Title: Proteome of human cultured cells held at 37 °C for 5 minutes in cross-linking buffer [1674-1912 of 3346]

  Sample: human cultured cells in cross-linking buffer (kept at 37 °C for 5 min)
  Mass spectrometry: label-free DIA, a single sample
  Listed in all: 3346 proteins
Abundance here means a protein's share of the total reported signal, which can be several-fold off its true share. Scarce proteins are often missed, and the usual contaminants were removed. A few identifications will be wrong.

1674. RPS15	58 ppm
1675. EIF3M	58 ppm
1676. MRPS35	58 ppm
1677. NIPSNAP2	58 ppm
1678. SUZ12	58 ppm
1679. PRIM2	58 ppm
1680. PRP4K	58 ppm
1681. MRPS22	58 ppm
1682. RRAS2/RRAS	57 ppm
1683. THOC1	57 ppm
1684. PRRC2C	57 ppm
1685. GNL1	57 ppm
1686. SPCS3	57 ppm
1687. MRPL13	57 ppm
1688. SERPINB5	57 ppm
1689. CLTB	57 ppm
1690. WBP11	57 ppm
1691. PNO1	57 ppm
1692. AFG2B	57 ppm
1693. NCAPG	57 ppm
1694. MRPS5	57 ppm
1695. CHTF18	57 ppm
1696. DYNLL1/DYNLL2	57 ppm
1697. CYP51A1	57 ppm
1698. PRKAR1A	57 ppm
1699. DHX36	56 ppm
1700. NDUFB4	56 ppm
1701. DIDO1	56 ppm
1702. SRRT	56 ppm
1703. MOCOS	56 ppm
1704. MRPS2	56 ppm
1705. ATP6V0D1	56 ppm
1706. SNRNP40	56 ppm
1707. ZC3H4	56 ppm
1708. NSF	56 ppm
1709. SMS	56 ppm
1710. RAB4B	56 ppm
1711. SKP1	56 ppm
1712. RANBP6/IPO5	56 ppm
1713. RHOG	56 ppm
1714. PAFAH1B2	55 ppm
1715. PCYT1A	55 ppm
1716. MRPL37	55 ppm
1717. TNS3	55 ppm
1718. TRA2A	55 ppm
1719. ABCF3	55 ppm
1720. BZW2	55 ppm
1721. ATAD3A	55 ppm
1722. NDUFA8	55 ppm
1723. CRTAP	55 ppm
1724. NDUFA10	55 ppm
1725. PRSS21	55 ppm
1726. TAP1	54 ppm
1727. VWA8	54 ppm
1728. SFXN4	54 ppm
1729. SNX3	54 ppm
1730. RPA1	54 ppm
1731. TPT1	54 ppm
1732. WDR12	54 ppm
1733. ZMPSTE24	54 ppm
1734. UCHL3	54 ppm
1735. RHOT2	54 ppm
1736. PPAT	54 ppm
1737. WDR11	54 ppm
1738. ATG3	54 ppm
1739. IPO9	54 ppm
1740. PRKACB/PRKACA	54 ppm
1741. PSMD8	54 ppm
1742. PAFAH1B1	54 ppm
1743. TIMM8A	53 ppm
1744. GNG12	53 ppm
1745. IDH3G	53 ppm
1746. SEC24D	53 ppm
1747. PRPSAP2	53 ppm
1748. HINT1	53 ppm
1749. UBE2I	53 ppm
1750. CKB	53 ppm
1751. CPSF1	53 ppm
1752. CBR3	53 ppm
1753. SYNPO	53 ppm
1754. SHTN1	53 ppm
1755. NIT2	53 ppm
1756. MAT2B	53 ppm
1757. KPNA1	53 ppm
1758. OLA1	52 ppm
1759. RHOB	52 ppm
1760. RBM25	52 ppm
1761. EMC2	52 ppm
1762. UTP4	52 ppm
1763. OPA1	52 ppm
1764. P4HA2	52 ppm
1765. BTAF1	52 ppm
1766. NOP10	52 ppm
1767. EPHX1	52 ppm
1768. ACP1	52 ppm
1769. CLINT1	52 ppm
1770. CHMP5	52 ppm
1771. VPS16	52 ppm
1772. MTARC1/MTARC2	52 ppm
1773. METAP2	52 ppm
1774. AFAP1	52 ppm
1775. PYGB	52 ppm
1776. SPTBN2/SPTBN1/SPTB/…	51 ppm
1777. ARPC2	51 ppm
1778. DDX56	51 ppm
1779. QPCTL	51 ppm
1780. UFD1	51 ppm
1781. POLR1C	51 ppm
1782. SCARB2	51 ppm
1783. PPIE/PPIF	51 ppm
1784. TCF20	51 ppm
1785. CNP	51 ppm
1786. STK25/STK26	51 ppm
1787. PUS7	51 ppm
1788. H1-10	51 ppm
1789. GADD45GIP1	51 ppm
1790. PRPF40A	51 ppm
1791. DDX42	51 ppm
1792. MDN1	51 ppm
1793. PIH1D1	51 ppm
1794. GLRX3	51 ppm
1795. PIGS	51 ppm
1796. TBC1D2	51 ppm
1797. LLGL1	50 ppm
1798. MRPL11	50 ppm
1799. DDR2	50 ppm
1800. BPNT1	50 ppm
1801. RAP2A/RAP2B/RAP2C	50 ppm
1802. MYPN/PALLD	50 ppm
1803. RPAP3	50 ppm
1804. CHD5/CHD4	50 ppm
1805. MRPS18A	50 ppm
1806. DHX29	50 ppm
1807. TARS3/TARS1	50 ppm
1808. WRNIP1	49 ppm
1809. SPCS2	49 ppm
1810. ATP6V1B2	49 ppm
1811. ANAPC7	49 ppm
1812. DHRS7B	49 ppm
1813. GGCT	49 ppm
1814. ASH2L	49 ppm
1815. POLR2E	49 ppm
1816. DPF2	49 ppm
1817. UBE4B	49 ppm
1818. HGS	49 ppm
1819. SYMPK	49 ppm
1820. SRI	49 ppm
1821. WDR46	48 ppm
1822. ATP6V0A1	48 ppm
1823. CMC2	48 ppm
1824. UBL4A	48 ppm
1825. MYO1B	48 ppm
1826. ABCG2	48 ppm
1827. CYB5R1	48 ppm
1828. MRPL44	48 ppm
1829. RPA3	48 ppm
1830. Q6ZSR9, Uncharacterized protein FLJ45252	48 ppm
1831. MACROD1	48 ppm
1832. VPS29	48 ppm
1833. IKBIP	48 ppm
1834. GSTM3	48 ppm
1835. NSA2	48 ppm
1836. PHF5A	48 ppm
1837. UBXN7	48 ppm
1838. ZFP91	48 ppm
1839. THOP1	48 ppm
1840. PODXL	48 ppm
1841. PIGT	48 ppm
1842. DDTL/DDT	48 ppm
1843. LPP	48 ppm
1844. PI4K2A	47 ppm
1845. SMPD4	47 ppm
1846. EIF4E	47 ppm
1847. CDKN2AIP	47 ppm
1848. AP1B1	47 ppm
1849. SH3GLB2	47 ppm
1850. EHD1/EHD4/EHD3	47 ppm
1851. CDK11B/CDK11A	47 ppm
1852. DIP2B	47 ppm
1853. NDUFA12	47 ppm
1854. NFS1	47 ppm
1855. SELENBP1	47 ppm
1856. PUM3	47 ppm
1857. OXA1L	47 ppm
1858. KIF22	47 ppm
1859. PACSIN2	47 ppm
1860. ANXA11	47 ppm
1861. CDC42EP4	46 ppm
1862. POFUT1	46 ppm
1863. PRKCI	46 ppm
1864. FYN	46 ppm
1865. ZMYND8	46 ppm
1866. PPIF	46 ppm
1867. RAPH1	46 ppm
1868. SMARCD2	46 ppm
1869. LDLR	46 ppm
1870. LYRM7	46 ppm
1871. KIF23	46 ppm
1872. PNKP	46 ppm
1873. CHERP	46 ppm
1874. COPS6	46 ppm
1875. ACOT2/ACOT1	45 ppm
1876. HIBCH	45 ppm
1877. DAP3	45 ppm
1878. GSDME	45 ppm
1879. LAMTOR1	45 ppm
1880. DOCK5	45 ppm
1881. MRPL53	45 ppm
1882. M6PR	45 ppm
1883. PCMT1	45 ppm
1884. ALDH4A1	45 ppm
1885. DCXR	45 ppm
1886. EHD2	45 ppm
1887. MCAT	45 ppm
1888. ARPC5L	45 ppm
1889. ZNF638	45 ppm
1890. CCDC137	45 ppm
1891. DNPH1	45 ppm
1892. CNBP	45 ppm
1893. BAG3	45 ppm
1894. PREB	44 ppm
1895. MRPS34	44 ppm
1896. SLC27A4	44 ppm
1897. THOC2	44 ppm
1898. MIA3	44 ppm
1899. ITGAV	44 ppm
1900. CTNNBL1	44 ppm
1901. PBXIP1	44 ppm
1902. TAP2	44 ppm
1903. PYM1	44 ppm
1904. LEMD2	44 ppm
1905. CSDE1	44 ppm
1906. TBC1D15	44 ppm
1907. PRPS2/PRPS1L1	44 ppm
1908. FIP1L1	44 ppm
1909. SUN1	43 ppm
1910. SNX1	43 ppm
1911. GMPPA	43 ppm
1912. PPP2R2A	43 ppm